Extended synaptotagmin-2 (Esyt2) in Mus musculus (entries 1 to 203 of 406)

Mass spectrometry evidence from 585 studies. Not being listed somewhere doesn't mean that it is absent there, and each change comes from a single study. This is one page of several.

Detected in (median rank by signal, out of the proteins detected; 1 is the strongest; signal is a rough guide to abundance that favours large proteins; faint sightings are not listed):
• brain endothelial cells	no. 190 of 3100 (7 studies, 56 to 630)
• cerebral microvessels	no. 180 of 2300 (1 study)
• rectus femoris muscle	no. 260 of 2700 (1 study)
• pericytes	no. 400 of 5000 (1 study)
• glomerular endothelial cells	no. 390 of 4000 (1 study)
• lymph node fibroblastic reticular cells	no. 340 of 2800 (1 study)
• liver endothelial cells	no. 420 of 4100 (1 study)
• mesangial cells	no. 410 of 3500 (1 study)
• forebrain	no. 620 of 7600 (1 study)
• LLC cells	no. 530 of 5500 (1 study)
• aortic root	no. 370 of 2400 (1 study)
• lung fibroblasts	no. 640 of 7100 (1 study)
• thoracic aorta	no. 520 of 4400 (2 studies, 510 to 520)
• KP-1 cells	no. 470 of 3600 (1 study)
• naive CD4+ T cells	no. 490 of 3500 (4 studies, 390 to 1100)
• peritoneal mast cells	no. 600 of 4700 (1 study)
• skin fibroblasts	no. 690 of 5400 (1 study)
• pancreatic cancer cells	no. 800 of 7100 (1 study)
• bone marrow-derived dendritic cells (Mus musculus with Murine coronavirus)	no. 480 of 2600 (1 study)
• naive CD8+ T cells	no. 670 of 4700 (2 studies, 530 to 810)
• KPK cells	no. 610 of 3700 (1 study)
• blood myeloid cells	no. 780 of 6000 (1 study)
• C2C12 cells	no. 810 of 6100 (2 studies, 660 to 950)
• superior mesenteric artery	no. 520 of 2400 (1 study)
• glomeruli	no. 1000 of 9700 (1 study)
• liver sinusoidal endothelial cells	no. 860 of 6500 (1 study)
• activated CD4+ T cells	no. 740 of 4600 (2 studies, 670 to 800)
• MH22a cells	no. 860 of 6300 (1 study)
• hepatoma cells	no. 1000 of 8600 (1 study)
• cortical thymic epithelial cells	no. 610 of 2900 (1 study)
• subcutaneous adipose tissue	no. 920 of 6200 (2 studies, 520 to 1300)
• colon epithelium (Mus musculus with Citrobacter rodentium)	no. 940 of 6300 (1 study)
• cortical astrocytes	no. 960 of 6500 (1 study)
• visceral adipose tissue	no. 950 of 6300 (2 studies, 590 to 1300)
• gonadal white adipocytes	no. 1000 of 7600 (1 study)
• aortic arch	no. 530 of 1900 (2 studies, 260 to 810)
• aorta	no. 640 of 2800 (6 studies, 470 to 980)
• muscle stem cells	no. 970 of 5900 (2 studies, 180 to 1800)
• colon epithelial cells	no. 880 of 4700 (5 studies, 870 to 1400)
• podocytes	no. 950 of 5500 (2 studies, 550 to 1400)
• natural killer cells	no. 870 of 4600 (2 studies, 630 to 1100)
• immortalized macrophages	no. 920 of 4900 (1 study)
• proximal colon	no. 1000 of 5900 (1 study)
• tenocytes	no. 1100 of 6200 (1 study)
• distal colon	no. 1100 of 6000 (1 study)
• Hoxb8-derived neutrophils	no. 870 of 3900 (1 study)
• embryonic fibroblasts	no. 1100 of 6400 (23 studies, middle half 870 to 1900)
• blood basophils	no. 850 of 3700 (1 study)
• Th17 cells	no. 1100 of 6000 (1 study)
• E0771 cells	no. 1100 of 6000 (1 study)
• intestinal crypt (Paneth cell-enriched)	no. 460 of 1000 (1 study)
• fibroblasts	no. 1200 of 6400 (2 studies, 560 to 1800)
• alveolar macrophages	no. 930 of 4000 (1 study)
• intestinal smooth muscle	no. 460 of 960 (1 study)
• ileum	no. 1200 of 6100 (1 study)
• middle cerebral artery	no. 500 of 1100 (1 study)
• thymus	no. 1300 of 7800 (3 studies, 1100 to 1900)
• CD4+ T cells	no. 1300 of 6600 (8 studies, middle half 1100 to 2100)
• primary myoblasts	no. 1100 of 5000 (2 studies, 860 to 1300)
• kidney glomerulus	no. 1500 of 8800 (1 study)
• T cells	no. 1100 of 5100 (4 studies, 780 to 2100)
• lung	no. 1200 of 5700 (19 studies, middle half 860 to 1400)
• lung neutrophils	no. 1000 of 4000 (2 studies, 630 to 1400)
• gonadal white adipose tissue	no. 530 of 1000 (1 study)
• bone marrow neutrophils	no. 1000 of 4000 (3 studies, 720 to 1200)
• synovial fluid cells	no. 930 of 3100 (1 study)
• B16-F10 cells	no. 1400 of 7400 (1 study)
• small mesenteric artery	no. 550 of 1100 (1 study)
• TtT/GF cells	no. 760 of 2000 (1 study)
• heart endothelial cells	no. 490 of 820 (1 study)
• forepaw	no. 1000 of 3500 (1 study)
• liver-recruited macrophages	no. 1200 of 4600 (1 study)
• intestinal epithelial cells	no. 1500 of 7300 (1 study)
• cytotoxic T cells	no. 1400 of 6600 (5 studies, 1100 to 1600)
• alveolar type 2 cells	no. 1100 of 3700 (1 study)
• GT1-7 cells	no. 1100 of 3700 (1 study)
• nucleus pulposus	no. 1200 of 4300 (1 study)
• bone marrow-derived dendritic cells	no. 980 of 2900 (2 studies, 470 to 1500)
• Th2 cells	no. 1600 of 7200 (2 studies, 1500 to 1600)
• granulosa cells	no. 1100 of 3200 (1 study)
• LM3 cells	no. 1400 of 5800 (1 study)
• MutuDC cells	no. 1500 of 6400 (1 study)
• bEnd.3 cells	no. 1400 of 5300 (2 studies, 1200 to 1500)
• lung tumor	no. 1300 of 5000 (2 studies)
• gonadal adipose tissue	no. 1500 of 6400 (1 study)
• stomach	no. 1700 of 7700 (3 studies, 1600 to 1900)
• cecal submucosal edema	no. 890 of 2100 (1 study)
• γδT17 cells	no. 1500 of 6100 (1 study)
• spleen	no. 1600 of 6600 (11 studies, middle half 1400 to 2000)
• intestinal crypts	no. 1200 of 3800 (2 studies, 820 to 1600)
• pancreatic islets	no. 1500 of 5900 (5 studies, 1200 to 2000)
• epididymal white adipose tissue	no. 1400 of 4800 (5 studies, 620 to 1700)
• ML-1 cells	no. 1700 of 7000 (1 study)
• muscle satellite cells	no. 1100 of 2700 (1 study)
• circle of Willis	no. 1300 of 4000 (1 study)
• T-cell blasts	no. 1300 of 4100 (1 study)
• lymph node T cells	no. 1700 of 7000 (1 study)
• MIN6 cells	no. 1600 of 5600 (2 studies, 1500 to 1700)
• spleen B cells	no. 1600 of 5900 (2 studies, 1200 to 2000)
• CD8+ T cells	no. 1700 of 6600 (13 studies, middle half 1300 to 1900)
• Y1 cells	no. 1200 of 3400 (1 study)
• back skin dermis	no. 920 of 1900 (1 study)
• heart left ventricle	no. 1500 of 4600 (4 studies, 1200 to 2200)
• tendon	no. 1200 of 3000 (2 studies, 800 to 1600)
• B cells	no. 1700 of 6000 (3 studies, 1400 to 2200)
• cardiac endothelial cells	no. 1000 of 2100 (1 study)
• NIH-3T3 cells	no. 1500 of 4900 (7 studies, 990 to 2500)
• diaphragm	no. 1700 of 6100 (1 study)
• subcutaneous white adipose tissue	no. 1700 of 6100 (3 studies, 650 to 1800)
• bone marrow monocytes	no. 1500 of 4100 (1 study)
• muscle	no. 1400 of 3500 (1 study)
• cultured microglia	no. 1900 of 7000 (1 study)
• brown adipose tissue	no. 1600 of 4600 (9 studies, middle half 1000 to 2100)
• 3T3-L1 adipocytes	no. 1300 of 3000 (1 study)
• colon	no. 1400 of 3400 (11 studies, middle half 1200 to 1700)
• ovary	no. 1900 of 6900 (2 studies, 1400 to 2400)
• cecum	no. 1500 of 4200 (1 study)
• glomerulus	no. 1500 of 4200 (5 studies, 980 to 2300)
• tibialis anterior muscle	no. 1200 of 2500 (2 studies, 360 to 2000)
• calvarial osteoblasts	no. 1600 of 4800 (1 study)
• large intestine	no. 2000 of 7300 (1 study)
• gastric epithelial cells	no. 1600 of 4400 (1 study)
• mast cells	no. 1900 of 6600 (1 study)
• back skin	no. 1400 of 3600 (1 study)
• hepatocytes	no. 2000 of 6600 (3 studies, 1200 to 2100)
• ear dermis	no. 1100 of 2000 (1 study)
• mini-oocytes	no. 1900 of 6000 (1 study)
• lung adenocarcinoma cells	no. 1800 of 5500 (1 study)
• thalamus	no. 2300 of 8800 (1 study)
• adipose tissue	no. 2000 of 6500 (1 study)
• reticulocytes	no. 1100 of 2000 (1 study)
• RAW264.7 cells	no. 1800 of 5300 (3 studies, 660 to 2700)
• osteoclasts	no. 1500 of 3400 (1 study)
• CLU177 cells	no. 1600 of 4100 (1 study)
• spinal cord macrophages	no. 2300 of 8400 (1 study)
• sciatic nerve	no. 2000 of 6400 (5 studies, 1400 to 2100)
• C2C12 myotubes	no. 1600 of 3700 (4 studies, 1400 to 1600)
• late 1-cell embryo	no. 1900 of 5200 (2 studies)
• small intestine	no. 2100 of 6900 (1 study)
• small intestine epithelium	no. 1700 of 4200 (2 studies, 1600 to 1800)
• AML12 cells	no. 2000 of 5800 (2 studies)
• dentate gyrus	no. 1800 of 4700 (1 study)
• cardiomyocytes	no. 2000 of 5800 (2 studies, 1800 to 2200)
• prefrontal cortex	no. 2100 of 6200 (3 studies, 1900 to 4100)
• muscle-tendon junction	no. 1500 of 3400 (1 study)
• dorsal root ganglion	no. 2400 of 7900 (3 studies, 810 to 2600)
• pancreatic cancer organoids	no. 1900 of 5100 (1 study)
• late 2-cell embryo	no. 1900 of 5200 (2 studies)
• Hoxb8-derived macrophages	no. 1900 of 5100 (2 studies, 1500 to 2400)
• activated B cells	no. 2400 of 7800 (2 studies, 2200 to 2500)
• lineage-negative bone marrow cells	no. 1700 of 4000 (1 study)
• splenic CD4+ T cells	no. 1100 of 1700 (1 study)
• preCFU-E bone marrow progenitors	no. 1800 of 4400 (1 study)
• colon (Mus musculus with Citrobacter rodentium)	no. 1900 of 4700 (1 study)
• kidney medullary cells	no. 1800 of 4200 (1 study)
• macrophages	no. 2000 of 5500 (2 studies, 1600 to 2400)
• pulmonary artery smooth muscle cells	no. 1300 of 2200 (1 study)
• bone marrow-derived macrophages	no. 2200 of 6200 (8 studies, middle half 2000 to 2500)
• skeletal muscle	no. 1700 of 3700 (12 studies, middle half 1600 to 2400)
• submandibular gland	no. 1700 of 3900 (1 study)
• MEF cells	no. 2000 of 5100 (1 study)
• small cell lung cancer cells	no. 2100 of 5700 (1 study)
• peritoneal macrophages	no. 2300 of 6800 (1 study)
• pancreatic ductal adenocarcinoma xenograft (Homo sapiens with Mus musculus)	no. 1500 of 2800 (1 study)
• preMegE bone marrow progenitors	no. 1800 of 4200 (1 study)
• bone marrow	no. 1900 of 4400 (4 studies, 1500 to 3200)
• sublingual gland	no. 1800 of 3900 (1 study)
• cerebral cortex	no. 2300 of 6300 (11 studies, middle half 2000 to 2800)
• reprogrammed hepatocytes	no. 1800 of 3800 (1 study)
• peritoneal exudate cells	no. 2000 of 4700 (1 study)
• paw skin	no. 2400 of 6900 (2 studies, 2200 to 2500)
• fetal liver HSPCs	no. 1600 of 3300 (1 study)
• B16 cells	no. 2100 of 5600 (1 study)
• activated splenocytes	no. 2000 of 5000 (1 study)
• cultured hippocampal neurons	no. 1900 of 4400 (1 study)
• cardiac outflow tract	no. 2300 of 6200 (1 study)
• MII oocytes	no. 2100 of 5200 (2 studies, 2000 to 2300)
• Pfa1 cells	no. 1900 of 4100 (1 study)
• cortical GFP-negative cells	no. 1900 of 3900 (2 studies, 1800 to 2000)
• jejunum	no. 2300 of 5400 (3 studies, 1400 to 2800)
• spermatocytes	no. 2600 of 7000 (1 study)
• right atrium	no. 2300 of 5500 (2 studies, 2100 to 2500)
• soleus muscle	no. 2200 of 4800 (5 studies, 470 to 2900)
• preosteoclasts	no. 2300 of 5600 (1 study)
• pancreas	no. 2700 of 7400 (2 studies)
• olfactory bulb	no. 1900 of 3600 (1 study)
• kidney (Mus musculus with Mouse kidney parvovirus)	no. 1400 of 2100 (1 study)
• Neuro-2a cells	no. 2600 of 6900 (3 studies, 2000 to 2900)
• skin	no. 1700 of 2700 (3 studies, 1100 to 2800)
• quadriceps muscle	no. 2100 of 4200 (2 studies, 1900 to 2200)
• calvaria	no. 2200 of 4600 (1 study)
• cortex	no. 2600 of 6700 (1 study)
• NSC-34 cells	no. 2600 of 6300 (1 study)
• mIMCD-3 cells	no. 2300 of 5100 (2 studies, 1400 to 3300)
• brain	no. 2500 of 5900 (31 studies, middle half 2000 to 3200)
• sperm	no. 2200 of 4600 (2 studies, 1700 to 2700)
• BV-2 cells	no. 2600 of 6200 (3 studies, 2400 to 3300)
• N9 microglia	no. 2600 of 6300 (1 study)
• left atrium	no. 2400 of 5300 (2 studies, 2400 to 2500)
• embryo head	no. 2900 of 7400 (1 study)
• prostate	no. 1900 of 3100 (2 studies, 1800 to 2000)
• cancer-associated fibroblasts	no. 2600 of 5500 (1 study)
• Ba/F3 cells	no. 2500 of 5300 (2 studies, 2200 to 2800)